Title: Rattus norvegicus Bbx (BBX high mobility group box domain containing)

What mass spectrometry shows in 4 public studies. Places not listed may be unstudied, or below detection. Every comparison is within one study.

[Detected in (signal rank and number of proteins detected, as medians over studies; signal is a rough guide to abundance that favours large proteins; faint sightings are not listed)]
  R28 cells — no. 1500 of 4200 (1 study)
  heart primordium — no. 3400 of 7200 (1 study)
  primitive heart tube — no. 3400 of 7100 (1 study)
  INS-1E cells — no. 5300 of 10000 (1 study)

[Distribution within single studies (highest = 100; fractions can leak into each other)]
  fractions of INS-1E cells: membranes 100, nucleus 71, whole 44, cytoplasm 14

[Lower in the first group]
  thapsigargin 200 nM (16 h) vs untreated [rat INS-1E insulinoma cells]: 1.4× (n=2)
  thapsigargin 200 nM (24 h) vs untreated [rat INS-1E insulinoma cells]: 1.4× (n=2)

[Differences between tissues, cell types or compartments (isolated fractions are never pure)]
  cytoplasm vs total lysate [Rattus norvegicus INS-1E cells]: 4× lower (n=3)
  membrane fraction vs total lysate [Rattus norvegicus INS-1E cells]: 1.8× higher (n=3)
  nucleus vs total lysate [Rattus norvegicus INS-1E cells]: 1.5× higher (n=3)